Homo sapiens DNA-(apurinic or apyrimidinic site) endonuclease 2 (APEX2)

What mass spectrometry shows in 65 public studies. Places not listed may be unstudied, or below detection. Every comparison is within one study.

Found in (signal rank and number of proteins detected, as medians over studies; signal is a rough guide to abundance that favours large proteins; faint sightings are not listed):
blastocyst; rank 2400 of 5800 (1 study)
K029A cells; rank 2500 of 6300 (1 study)
SW480 cells; rank 4200 of 8500 (3 studies, 3600 to 4900)
Merkel cell carcinoma xenograft tumor (Homo sapiens with Mus musculus); rank 5000 of 11000 (1 study)
NCI-H929 cells; rank 4700 of 8500 (1 study)
OCI-Ly1 cells; rank 4700 of 7900 (1 study)
HEK293T cells; rank 4900 of 8600 (5 studies, 3000 to 6000)
HEK293 cells; rank 5000 of 8900 (4 studies, 110 to 6900)
U2OS cells; rank 5200 of 9300 (2 studies, 4300 to 6000)
colorectal tumor; rank 5300 of 10000 (1 study)
NCI-H1975 cells; rank 4900 of 7900 (1 study)
HCT116 cells; rank 5700 of 11000 (1 study)
JJN-3 cells; rank 5000 of 8400 (1 study)
MIA PaCa-2 cells; rank 4300 of 6100 (1 study)
SUM159PT cells; rank 4400 of 6400 (1 study)
HaCaT cells; rank 4500 of 6600 (1 study)
SW620 cells; rank 4500 of 6800 (1 study)
LPS141 cells; rank 5000 of 8200 (1 study)
SK-MEL-147 cells; rank 5000 of 8000 (1 study)
A549 cells; rank 5000 of 7900 (1 study)
A431 cells; rank 5000 of 7900 (1 study)
BLM cells; rank 5000 of 7700 (1 study)
LNCaP cells; rank 5400 of 8800 (1 study)
lymphoma cell lines; rank 5600 of 9100 (1 study)
PC-3 cells; rank 5700 of 9000 (1 study)
Flp-In T-REx 293 cells; rank 5600 of 8300 (1 study)
1321N1 cells; rank 6400 of 11000 (1 study)
SK-MEL-2 cells; rank 5500 of 8000 (1 study)
SEM cells; rank 5600 of 8100 (1 study)
MCF7 cells; rank 6000 of 8900 (1 study)
HAP1 cells; rank 5900 of 8500 (2 studies, 5200 to 6500)
PANC-1 cells; rank 6000 of 8600 (1 study)
MDA-MB-468 cells; rank 6800 of 11000 (1 study)
SK-MEL-28 cells; rank 6800 of 11000 (1 study)
prostate cancer cells; rank 6500 of 9600 (1 study)
NCI-H660 cells; rank 6400 of 9500 (1 study)
LS180 cells; rank 7200 of 11000 (1 study)

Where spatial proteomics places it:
cytosol, including cytoskeleton; HCC827 cells, NCI-H322 cells
nucleus; U2OS cells
cytosol; HEK293 cells

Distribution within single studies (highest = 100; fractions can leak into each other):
BT-549 cells 100, HCC1954 cells 83, HCC1187 cells 77, SK-BR-3 cells 76, down to HCC1569 cells 56
SUM149PT cells 100, MCF7 cells 57, BT-20 cells 56, CAL-51 cells 55, down to HCC1419 cells 29
Kasumi-10 cells 100, NALM-16 cells 89, NALM-6 cells 72, RCH-ACV cells 63, down to DND-41 cells 30

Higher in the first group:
EBV infection (4 days) vs uninfected [primary B cells isolated from human peripheral blood and cultured]: 1.9-fold (n=3)
EBV infection (7 days) vs uninfected [primary B cells isolated from human peripheral blood and cultured]: 1.9-fold (n=3)
Torin plus CK2 inhibitor vs Torin alone [cultured human cells (FamC set)]: 1.4-fold (n=4)
MLN4924 (2 µM, 24 h) vs DMSO [human HEK293T cells]: 1.9-fold (n=3)
MG132 (from 2 h after infection) vs no MG132, in vaccinia virus infection at 12 h [human HFFF-TERT fibroblasts]: 3-fold (n=3)
day 4 of differentiation vs day 0 iPSCs [human Ff-I01 iPSCs differentiated into hepatocyte-like cells in 2D culture]: 1.9-fold (n=2)
day 7 of differentiation vs day 0 iPSCs [human Ff-I01 iPSCs differentiated into hepatocyte-like cells in 2D culture]: 1.8-fold (n=3)
chronic BRAF-inhibitor resistant vs parental, both DMSO-treated [human K029A melanoma cells]: 2.4-fold (n=3)
pitavastatin plus GGPP vs pitavastatin alone, in BRAF-inhibitor resistant cells [human K029A melanoma cells]: 1.7-fold (n=3)
squamous cell carcinoma vs adenocarcinoma [early-stage non-small cell lung cancer tumours]: 1.5-fold (n=32)
large cell neuroendocrine carcinoma vs adenocarcinoma [early-stage non-small cell lung cancer tumours]: 2-fold (n=10)
3 nM carfilzomib (16 h) vs DMSO [human OPM2 multiple myeloma cells]: 1.9-fold (n=3)

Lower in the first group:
gefitinib (24 h) vs untreated, both with control siRNA [human A431 epidermoid carcinoma cells]: 1.4-fold (n=3)
gefitinib (48 h) vs untreated, both with control siRNA [human A431 epidermoid carcinoma cells]: 2-fold (n=3)
gefitinib (24 h) vs untreated, both with BCL6 siRNA [human A431 epidermoid carcinoma cells]: 1.3-fold (n=3)
gefitinib (48 h) vs untreated, both with BCL6 siRNA [human A431 epidermoid carcinoma cells]: 1.6-fold (n=3)
CB039 (24 h) vs DMSO [human HCT-116 colon cancer cells]: 2.9-fold (n=4)
CB093 (24 h) vs DMSO [human HCT-116 colon cancer cells]: 2-fold (n=4)
BI03058451 (1 µM, 24 h) vs DMSO [human HEK293 cells]: 1.7-fold (n=3)
cycloheximide (100 µg/ml, 24 h) vs DMSO [human HEK293 cells]: 1.7-fold (n=3)
CC-885 (1 µM, 24 h) vs DMSO [human HEK293 cells]: 1.7-fold (n=3)
doxycycline-induced SPG7 E409Q vs uninduced (DMSO) [human HEK cells with inducible His-tagged SPG7]: 1.8-fold (n=5)
chronic heat stress 39 °C for 1 day vs 37 °C, Hsp90β knockout [human HEK293T cells]: 2.4-fold (n=3)
DMAC1 knockout vs wild type [human HEK293T cells]: quantified only in wild type (n=3)
NDUFB10 knockout vs wild type [human HEK293T cells]: quantified only in wild type (n=3)
RSL3 vs vehicle (DMSO) [human HT-1080 fibrosarcoma cells]: 1.4-fold (n=3)
Ngn2-induced neurons (18 days) vs hiPSCs [human hiPSC-derived Ngn2-induced neurons vs human hiPSCs]: 5.9-fold (n=2)
day 2 vs day 0 of neuronal differentiation [H9 human embryonic stem cells differentiating into induced neurons by NGN2 induction]: 1.5-fold (n=2)
day 4 vs day 0 of neuronal differentiation [H9 human embryonic stem cells differentiating into induced neurons by NGN2 induction]: 1.5-fold (n=2)
day 6 vs day 0 of neuronal differentiation [H9 human embryonic stem cells differentiating into induced neurons by NGN2 induction]: 1.8-fold (n=2)
day 8 vs day 0 of neuronal differentiation [H9 human embryonic stem cells differentiating into induced neurons by NGN2 induction]: 3.1-fold (n=2); this study has 2 more such comparisons
day 13 of differentiation vs day 0 iPSCs [human Ff-I01 iPSCs differentiated into hepatocyte-like cells in 2D culture]: 2.3-fold (n=3)
pitavastatin (24 h) vs DMSO, in BRAF-inhibitor resistant cells [human K029A melanoma cells]: 2-fold (n=3)
pitavastatin (24 h) vs DMSO, in LacZ-expressing cells [chronically BRAF-inhibitor adapted human K029A melanoma cells]: 1.5-fold (n=3)
compound T (48 h) vs DMSO [human LNCaP cells]: quantified only in LNCaP DMSO (n=3)
tamoxifen-resistant (TAMR) vs parental, both serum-starved and unstimulated [human MCF7 breast cancer cells]: 3.3-fold (n=3)
palbociclib (24 h) vs DMSO [human MM.1S multiple myeloma cells]: 1.6-fold (n=2)
YKL-06-102 (24 h) vs DMSO [human MM.1S multiple myeloma cells]: 1.6-fold (n=2)
IFN-γ (48 h) vs no IFN-γ, both with PTP4A1 siRNA [human NCI-H1944 lung adenocarcinoma cells]: 1.5-fold (n=3)
compound T (48 h) vs DMSO [human NCI-H660 cells]: 1.5-fold (n=3)
vvDD-IL15 vaccinia virus infection vs mock [human PANC-1 pancreatic carcinoma cells]: 1.6-fold (n=4)
vvDD-IL2 vaccinia virus infection vs mock [human PANC-1 pancreatic carcinoma cells]: 1.9-fold (n=4)
PRLX-93936 (500 nM, 10 h) vs DMSO [human PANC-1 pancreatic cancer cells]: 1.7-fold (n=3)
RMC-7977 (24 h) vs DMSO [human PANC-1 pancreatic cancer cells]: 1.6-fold (n=3)
JWJ-01-306 (3 days) vs DMSO [human pancreatic ductal adenocarcinoma cells]: 1.9-fold (n=3)
sotorasib (5 days) vs DMSO [human pancreatic ductal adenocarcinoma cells]: 1.7-fold (n=3)
5 uM brequinar (7 days) vs DMSO [human PaTu-8902 pancreatic cancer cells]: 1.7-fold (n=3)
day 3 vs day 0 of neuronal induction, 2D culture [human ReNcell neural stem cells differentiated into neurons]: 3-fold (n=2)
day 8 vs day 0 of neuronal induction, 2D culture [human ReNcell neural stem cells differentiated into neurons]: 2-fold (n=2)
day 18 vs day 0 of neuronal induction, 2D culture [human ReNcell neural stem cells differentiated into neurons]: 2-fold (n=2)
differentiation for 10 days vs undifferentiated, wild type [human SH-SY5Y neuroblastoma cells]: 1.8-fold (n=3)
500 nM decitabine vs untreated [human SKOV3-IP1 ovarian cancer cells]: quantified only in control (n=3)
acidic pH 6.4 vs pH 7.4, both in hypoxia [human SW1222 colorectal cancer cells]: 1.9-fold (n=3)

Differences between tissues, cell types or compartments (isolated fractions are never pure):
membrane/organelle fraction vs cytosol, resting cells [Homo sapiens CD4+ T cells]: 3-fold lower (n=3)

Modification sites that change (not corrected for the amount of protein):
S407 phosphorylation (Q9UBZ4): vvDD-IL2 vaccinia virus infection vs mock [human PANC-1 pancreatic carcinoma cells]: 1.4-fold higher (n=4)